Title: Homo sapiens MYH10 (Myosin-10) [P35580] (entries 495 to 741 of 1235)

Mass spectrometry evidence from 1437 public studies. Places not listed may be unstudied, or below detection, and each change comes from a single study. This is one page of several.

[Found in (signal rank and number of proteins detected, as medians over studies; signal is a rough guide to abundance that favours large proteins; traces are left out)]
- hCMEC/D3 cells [no. 780 of 5500 (2 studies, 220 to 1300)]
- tonsil [no. 630 of 3600 (2 studies, 410 to 850)]
- OVCAR-3 cells [no. 900 of 7300 (3 studies, 270 to 1000)]
- RT-112 cells [no. 540 of 2600 (1 study)]
- H226 cells [no. 600 of 3100 (1 study)]
- middle temporal gyrus [no. 610 of 3200 (1 study)]
- colon submucosa/wall [no. 580 of 3000 (1 study)]
- MDA-MB-231-LM2 cells [no. 800 of 5600 (1 study)]
- colon organoids [no. 620 of 3300 (3 studies, 320 to 1300)]
- right atrial appendage [no. 680 of 3900 (1 study)]
- lung endothelial cells [no. 1000 of 8500 (1 study)]
- bile [no. 490 of 2000 (2 studies, 480 to 510)]
- OVSAHO cells [no. 780 of 5000 (1 study)]
- aortic smooth muscle cells [no. 800 of 5300 (1 study)]
- melanoma [no. 940 of 7300 (3 studies, 280 to 1200)]
- sensorimotor cortex [no. 630 of 3200 (1 study)]
- diffuse intrinsic pontine glioma cells [no. 570 of 2600 (1 study)]
- 22Rv1 cells [no. 800 of 5200 (7 studies, 67 to 1800)]
- olfactory bulb [no. 610 of 3000 (2 studies, 490 to 740)]
- dental plaque (microbial community with Homo sapiens) [no. 550 of 2500 (1 study)]
- medial ganglionic eminence [no. 310 of 760 (1 study)]
- meningioma [no. 450 of 1600 (2 studies, 220 to 680)]
- cerebellum [no. 680 of 3700 (5 studies, 140 to 900)]
- MDA-MB-231 cells [no. 720 of 4200 (37 studies, middle half 430 to 1300)]
- carotid artery [no. 400 of 1300 (2 studies, 240 to 560)]
- PC-3 cells [no. 810 of 5200 (7 studies, 56 to 2000)]
- IMR-32 cells [no. 640 of 3200 (1 study)]
- B-ALL cells [no. 480 of 1800 (1 study)]
- SaOS-2 cells [no. 830 of 5400 (2 studies, 220 to 1500)]
- cultured adipocytes [no. 880 of 6000 (1 study)]
- brain [no. 770 of 4500 (4 studies, 200 to 1100)]
- JJN-3 cells [no. 1100 of 8400 (1 study)]
- substantia nigra [no. 660 of 3200 (4 studies, 120 to 710)]
- oocytes [no. 510 of 1900 (1 study)]
- WM989-A6-G3 cells [no. 200 of 280 (1 study)]
- sperm [no. 790 of 4500 (6 studies, 83 to 2300)]
- temporal lobe [no. 720 of 3800 (1 study)]
- B cells [no. 830 of 4900 (2 studies, 400 to 1200)]
- synovial fibroblasts [no. 760 of 4100 (2 studies, 180 to 1300)]
- OPM-2 cells [no. 1100 of 8100 (1 study)]
- H1975 cells [no. 660 of 3000 (1 study)]
- AC16 cells [no. 970 of 6500 (2 studies, 580 to 1400)]
- imBMEP-A cells [no. 720 of 3500 (1 study)]
- HPDE cells [no. 610 of 2500 (1 study)]
- liver metastasis [no. 1000 of 7000 (1 study)]
- motor cortex [no. 670 of 3000 (1 study)]
- SK-BR-3 cells [no. 910 of 5600 (1 study)]
- lung microvascular endothelial cells [no. 830 of 4600 (1 study)]
- JeKo-1 cells [no. 920 of 5500 (1 study)]
- cultured cancer cells [no. 1100 of 8300 (1 study)]
- placenta [no. 490 of 1600 (3 studies, 430 to 820)]
- CaOV3 cells [no. 890 of 5000 (1 study)]
- myoblasts [no. 650 of 2700 (2 studies, 570 to 730)]
- LPS141 cells [no. 1000 of 6600 (1 study)]
- abdominal aorta [no. 310 of 600 (1 study)]
- VL-17A cells [no. 990 of 6100 (1 study)]
- Calu-3 cells (Homo sapiens with Severe acute respiratory syndrome coronavirus 2) [no. 1100 of 7400 (4 studies, 150 to 1700)]
- thyroid [no. 560 of 1900 (3 studies, 120 to 1300)]
- SUP-T1 cells [no. 660 of 2700 (2 studies, 240 to 1100)]
- OV81.2 cells [no. 1100 of 7200 (1 study)]
- striatum [no. 370 of 840 (1 study)]
- bone marrow stromal cells [no. 680 of 2800 (2 studies, 570 to 790)]
- BT40 cells [no. 870 of 4600 (1 study)]
- parietal cortex [no. 790 of 3700 (1 study)]
- DKFZ-BT40 cells [no. 980 of 5600 (1 study)]
- occipital cortex [no. 810 of 3800 (1 study)]
- SW1990 cells [no. 1100 of 7000 (1 study)]
- cerebellar white matter [no. 390 of 890 (1 study)]
- aortic valve [no. 810 of 3800 (1 study)]
- articular chondrocytes [no. 830 of 4000 (2 studies, 410 to 1200)]
- epidermis of skin equivalent [no. 810 of 3700 (1 study)]
- A431/CCKBR cells [no. 790 of 3500 (1 study)]
- A375R cells [no. 1000 of 5600 (1 study)]
- oral squamous cell carcinoma [no. 910 of 4600 (1 study)]
- skeletal muscle myotubes [no. 790 of 3400 (2 studies, 140 to 1400)]
- endometrial organoids [no. 440 of 1100 (1 study)]
- Caki-1 cells [no. 720 of 2800 (2 studies, 620 to 810)]
- NCI-H2030 cells [no. 1000 of 5600 (2 studies, 750 to 1300)]
- cortical plate [no. 700 of 2600 (1 study)]
- H1688 cells [no. 640 of 2200 (1 study)]
- bile duct [no. 720 of 2800 (2 studies, 210 to 1200)]
- SiHa cells (Homo sapiens with Human papillomavirus type 16) [no. 860 of 3900 (1 study)]
- bronchial epithelial cells [no. 830 of 3700 (3 studies, 400 to 1100)]
- olfactory neuroepithelial cells [no. 740 of 2900 (1 study)]
- NIH:OVCAR-3 cells [no. 970 of 4900 (1 study)]
- red blood cells [no. 320 of 550 (1 study)]
- vertebral bone marrow [no. 380 of 760 (1 study)]
- MCF7-TR cells [no. 500 of 1300 (1 study)]
- 1BR3-hTERT cells [no. 1200 of 7400 (1 study)]
- primary hepatocytes [no. 1000 of 5400 (2 studies, 490 to 1600)]
- germinal vesicle oocytes [no. 1100 of 6000 (1 study)]
- 1321N1 cells [no. 1500 of 11000 (1 study)]
- NCI-H292 cells [no. 630 of 2000 (1 study)]
- skull [no. 920 of 4200 (2 studies, 760 to 1100)]
- tear fluid [no. 810 of 3200 (2 studies, 340 to 1300)]
- MCF-7 cells [no. 970 of 4600 (31 studies, middle half 390 to 1600)]
- KMS-34 cells [no. 980 of 4700 (1 study)]
- triple-negative breast cancer cells [no. 680 of 2300 (1 study)]
- iPSC-derived microglia [no. 1200 of 6700 (2 studies, 100 to 2300)]
- Calu-3 cells [no. 1200 of 7400 (2 studies, 850 to 1600)]
- small airway [no. 740 of 2600 (1 study)]
- SK-OV-3 cells [no. 960 of 4400 (4 studies, 660 to 1700)]
- MKN cells [no. 690 of 2200 (1 study)]
- maternal-fetal contact region [no. 510 of 1200 (1 study)]
- LN-18 cells [no. 700 of 2300 (1 study)]
- bone marrow mesenchymal progenitor cells [no. 880 of 3500 (1 study)]
- spinal cord [no. 430 of 820 (1 study)]
- subplate [no. 430 of 830 (1 study)]
- blastocyst [no. 1100 of 5800 (1 study)]
- HMEC-1 cells [no. 860 of 3300 (1 study)]
- H460 cells [no. 1000 of 4800 (2 studies, 480 to 1600)]
- amygdala [no. 620 of 1700 (1 study)]
- breast lobules [no. 450 of 900 (1 study)]
- A549-ACE2 cells [no. 1100 of 5700 (3 studies, 260 to 1400)]
- intracellular in epithelial cells (Pseudomonas aeruginosa with Homo sapiens) [no. 990 of 4200 (1 study)]
- T47D cells [no. 1000 of 4300 (8 studies, middle half 340 to 1500)]
- brainstem [no. 980 of 4000 (1 study)]
- 2-cell embryo [no. 1200 of 6100 (1 study)]
- gastric cancer cell lines [no. 1300 of 7500 (1 study)]
- MM.1S cells [no. 1200 of 5400 (6 studies, 76 to 1900)]
- SK-N-BE(2)-C cells [no. 1100 of 4700 (1 study)]
- sonicate fluid [no. 840 of 2700 (1 study)]
- Merkel cell carcinoma xenograft tumor (Homo sapiens with Mus musculus) [no. 1700 of 11000 (1 study)]
- PC-3 and PC-3M cells [no. 830 of 2600 (1 study)]
- RMG-1 cells [no. 820 of 2500 (1 study)]
- HBLAK cells [no. 800 of 2400 (1 study)]
- lung airway cells [no. 630 of 1500 (1 study)]
- Ramos cells [no. 1200 of 5500 (4 studies, 680 to 1400)]
- inner annulus fibrosus [no. 510 of 970 (1 study)]
- MV4-11 cells [no. 1400 of 7400 (3 studies, 130 to 3600)]
- nucleus pulposus [no. 480 of 830 (1 study)]
- exocrine pancreas [no. 1300 of 5800 (2 studies, 1100 to 1400)]
- NP/inner annulus fibrosus [no. 530 of 990 (1 study)]
- NCM460 cells [no. 620 of 1300 (1 study)]
- SUM159PT cells [no. 1300 of 6000 (4 studies, 470 to 2900)]
- DAOY cells [no. 1300 of 5900 (2 studies, 430 to 2200)]
- epithelial cells [no. 900 of 2900 (1 study)]
- SQ20B cells [no. 960 of 3200 (1 study)]
- coronary artery endothelial cells [no. 1100 of 3900 (4 studies, 620 to 1800)]
- LS180 cells [no. 1800 of 11000 (1 study)]
- skeletal muscle [no. 940 of 3000 (9 studies, middle half 870 to 1500)]
- pelvis [no. 1300 of 5400 (1 study)]
- melanoma tumor [no. 900 of 2700 (1 study)]
- dentate gyrus [no. 1200 of 4900 (1 study)]
- JHOC-5 cells [no. 1400 of 6900 (2 studies, 1400 to 1500)]
- platelets [no. 990 of 3100 (3 studies, 21 to 1900)]
- Capan-2 cells [no. 1200 of 4900 (1 study)]
- HPNE cells [no. 910 of 2600 (2 studies, 74 to 1700)]
- MOLT-16 cells [no. 1000 of 3400 (1 study)]
- interventricular septum [no. 1300 of 5400 (1 study)]
- MFM223 and MDA-MB-231 cells [no. 1500 of 6900 (1 study)]
- DLD-1 cells [no. 1100 of 3800 (9 studies, middle half 600 to 1200)]
- SK-MEL-147 cells [no. 1600 of 8000 (1 study)]
- 786-O cells [no. 790 of 1900 (2 studies, 550 to 1000)]
- Huh7 cells (Homo sapiens with Zika virus) [no. 780 of 1800 (1 study)]
- breast cell lines [no. 890 of 2300 (1 study)]
- HT-1080 cells [no. 1300 of 5000 (5 studies, 670 to 2900)]
- SF188 cells [no. 960 of 2800 (1 study)]
- keratinocytes [no. 1200 of 4000 (5 studies, 240 to 2000)]
- lymph node [no. 830 of 2000 (1 study)]
- HEK293A cells [no. 1200 of 4400 (1 study)]
- pancreas [no. 1300 of 4500 (5 studies, 340 to 1700)]
- HD-MB03 cells [no. 1200 of 4300 (2 studies, 990 to 1500)]
- nasal epithelium ALI culture (Homo sapiens with Severe acute respiratory syndrome coronavirus 2) [no. 1200 of 4300 (1 study)]
- trigeminal ganglion [no. 890 of 2300 (1 study)]
- nasal epithelium ALI culture [no. 1200 of 4300 (1 study)]
- transplanted colon organoids [no. 1300 of 4700 (1 study)]
- prostate cancer cells [no. 1800 of 8400 (2 studies, 1600 to 1900)]
- skull bone marrow [no. 1300 of 4300 (1 study)]
- hTERT-BJ-5ta fibroblasts [no. 930 of 2300 (1 study)]
- hematopoietic stem cells [no. 1100 of 3500 (1 study)]
- CD34+ bone marrow cells [no. 1200 of 4100 (1 study)]
- Huh7 cells (Homo sapiens with Poliovirus) [no. 820 of 1800 (1 study)]
- A549-ACE2 cells (Homo sapiens with Severe acute respiratory syndrome-related coronavirus) [no. 1500 of 5700 (1 study)]
- umbilical cord blood [no. 920 of 2200 (1 study)]
- CuFi-5 cells [no. 1200 of 3700 (1 study)]
- ileum [no. 1200 of 3500 (1 study)]
- gingival fibroblasts (Homo sapiens with Human alphaherpesvirus 1) [no. 1500 of 5200 (1 study)]
- adipose-derived stem cells [no. 1100 of 3100 (1 study)]
- cytotrophoblast progenitor cells [no. 1100 of 2900 (1 study)]
- HGEK-16 gingival keratinocytes [no. 1100 of 3100 (1 study)]
- SW1710 cells [no. 1000 of 2500 (1 study)]
- VM-Cub-1 cells [no. 1000 of 2400 (1 study)]
- SNU-475 cells [no. 650 of 1000 (1 study)]
- sural nerve [no. 620 of 920 (1 study)]
- air-liquid interface bronchial epithelial cultures (Homo sapiens with Rhinovirus C) [no. 900 of 1900 (1 study)]
- prostate cancer organoids [no. 1700 of 7100 (1 study)]
- Huh7 cells (Homo sapiens with Dengue virus) [no. 880 of 1800 (1 study)]
- HGEK-16 gingival keratinocytes (Homo sapiens with Aggregatibacter aphrophilus) [no. 1200 of 3300 (1 study)]
- AMO-1 cells [no. 1500 of 5300 (1 study)]
- intrahepatic cholangiocarcinoma cell lines [no. 1100 of 2700 (1 study)]
- HGEK-16 gingival keratinocytes (Homo sapiens with Aggregatibacter aphrophilus with Aggregatibacter actinomycetemcomitans) [no. 1200 of 3300 (1 study)]
- SeAx cells [no. 1300 of 3500 (1 study)]
- A431 cells [no. 1900 of 7900 (3 studies, 490 to 3000)]
- ES-2 cells [no. 1500 of 4800 (1 study)]
- QH cells [no. 1300 of 3500 (1 study)]
- hepatocyte spheroids [no. 1200 of 3200 (3 studies, 820 to 1900)]
- HL-60 cells [no. 1300 of 3700 (2 studies, 1200 to 1400)]
- HepaRG cells [no. 1100 of 2300 (2 studies, 840 to 1300)]
- MDA-MB-436 cells [no. 900 of 1600 (1 study)]
- thymus [no. 1200 of 3100 (1 study)]
- skin organoid epidermis [no. 1900 of 7100 (1 study)]
- HGEK-16 gingival keratinocytes (Homo sapiens with Aggregatibacter actinomycetemcomitans) [no. 1300 of 3300 (1 study)]
- myotubes [no. 1100 of 2500 (3 studies, 580 to 2200)]
- Burkitt lymphoma tumor [no. 1600 of 4900 (1 study)]
- CA1 region of hippocampus [no. 1600 of 5300 (1 study)]
- DU145 cells [no. 1800 of 6200 (2 studies, 1200 to 2300)]
- mobilized peripheral blood CD34+ cells [no. 2000 of 8300 (1 study)]
- BxPC-3 cells [no. 1300 of 3300 (3 studies, 170 to 1400)]
- NCI-H660 cells [no. 2200 of 9500 (1 study)]
- amnion [no. 1000 of 2100 (1 study)]
- patient-derived tumoroids [no. 1800 of 6600 (1 study)]
- colon mucosa [no. 1300 of 3300 (3 studies, 1300 to 1600)]
- gingival epithelial cells [no. 770 of 1100 (1 study)]
- pheochromocytoma cells [no. 1400 of 3600 (1 study)]
- TEX cells [no. 1900 of 6800 (1 study)]
- pelvis bone marrow [no. 1700 of 5500 (1 study)]
- JSQ-3 cells [no. 1300 of 3300 (1 study)]
- esophagus [no. 1400 of 3400 (5 studies, 870 to 2000)]
- OV231 cells [no. 2000 of 7200 (1 study)]
- blood [no. 1400 of 3400 (1 study)]
- SCC61 cells [no. 1400 of 3300 (1 study)]
- epidermis [no. 1100 of 2100 (2 studies, 690 to 1500)]
- vertebra [no. 1800 of 5700 (1 study)]
- skeletal muscle fibers [no. 1200 of 2400 (3 studies, 840 to 2000)]
- colorectal cancer organoids [no. 1900 of 6200 (3 studies, 1300 to 2500)]
- H441 cells [no. 2200 of 7600 (3 studies, 960 to 2200)]
- SIG-M5 cells [no. 1900 of 5800 (1 study)]
- HCC1937 cells [no. 1600 of 4100 (1 study)]
- IMR-90 cells [no. 2200 of 7500 (1 study)]
- H1944 cells [no. 1300 of 2700 (1 study)]
- THP-1 cells [no. 1800 of 5100 (6 studies, 440 to 3900)]
- colorectal tumor [no. 1600 of 4000 (5 studies, 400 to 2600)]
- intestinal organoid monolayers (Homo sapiens with microbial community) [no. 2000 of 6300 (1 study)]
- peripheral blood AML blasts [no. 1900 of 5500 (1 study)]
- entorhinal cortex [no. 1800 of 4800 (1 study)]
- perirhinal cortex [no. 1800 of 4900 (1 study)]
- PEO1 cells [no. 2100 of 6300 (1 study)]
- vertebra bone marrow [no. 1900 of 5400 (1 study)]
- LS174T cells [no. 1800 of 4700 (2 studies, 1700 to 1900)]
- blood neutrophils [no. 1800 of 4400 (4 studies, 1000 to 3400)]
- H292 cells [no. 1100 of 1700 (1 study)]
- HCT-15 cells [no. 2100 of 5900 (2 studies, 1200 to 2900)]
- BEAS-2B cells [no. 1400 of 2500 (3 studies, 530 to 1500)]
- patient-derived glioblastoma cells [no. 1700 of 4100 (1 study)]
- SCaBER cells [no. 2000 of 5400 (1 study)]
- U937 cells [no. 2300 of 6800 (2 studies, 780 to 3800)]